**Xpnpep3 (Xaa-Pro aminopeptidase 3) in Rattus norvegicus**

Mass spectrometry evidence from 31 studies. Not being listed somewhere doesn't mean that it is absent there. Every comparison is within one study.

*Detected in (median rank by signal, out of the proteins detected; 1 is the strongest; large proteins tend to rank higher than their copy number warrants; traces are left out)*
- heart ventricle | no. 1000 of 2100 (1 study)
- left atrium | no. 2100 of 5600 (1 study)
- right atrium | no. 2200 of 5700 (1 study)
- right ventricle | no. 2100 of 5300 (1 study)
- left ventricle | no. 2200 of 5400 (1 study)
- spermatids | no. 2000 of 4200 (1 study)
- kidney | no. 2700 of 7300 (3 studies, 2100 to 4000)
- spermatocytes | no. 2100 of 4300 (1 study)
- spinal cord | no. 2400 of 5500 (2 studies, 2200 to 2600)
- kidney tubules | no. 2600 of 5900 (1 study)
- Sertoli cells | no. 2300 of 4400 (1 study)
- heart left ventricle | no. 2100 of 3600 (2 studies, 2000 to 2200)
- testis | no. 2900 of 5600 (1 study)
- oligodendrocyte precursor cells | no. 2300 of 3400 (1 study)
- heart | no. 2700 of 4600 (5 studies, 1700 to 3300)
- liver | no. 2600 of 4100 (5 studies, 1700 to 3400)
- cardiomyocytes | no. 3200 of 5500 (1 study)
- atrial cardiomyocytes | no. 3000 of 4400 (1 study)
- cortical neurons | no. 3100 of 4700 (1 study)
- heart primordium | no. 3800 of 7200 (1 study)
- primitive heart tube | no. 3900 of 7100 (1 study)
- NR8383 cells | no. 3700 of 6000 (1 study)
- glomerulus | no. 3800 of 6200 (1 study)
- hippocampus | no. 4500 of 8500 (2 studies, 4100 to 5000)
- bone marrow mesenchymal stromal cells | no. 4200 of 7300 (1 study)
- neurointermediate lobe of pituitary | no. 4800 of 7800 (1 study)
- INS-1E cells | no. 5500 of 10000 (1 study)

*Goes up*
- angiotumoroid (tumor cells plus microvascular fragments) vs microvascular fragment spheroid [angiotumoroids of primary rat breast tumor cells co-cultured with adipose-derived microvascular fragments in low-attachment culture vs spheroids of rat adipose-derived microvascular fragments grown in low-attachment culture]: 1.6x (n=4)

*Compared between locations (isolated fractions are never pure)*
- testis vs kidney [Rattus norvegicus]: 1.7x lower (n=4)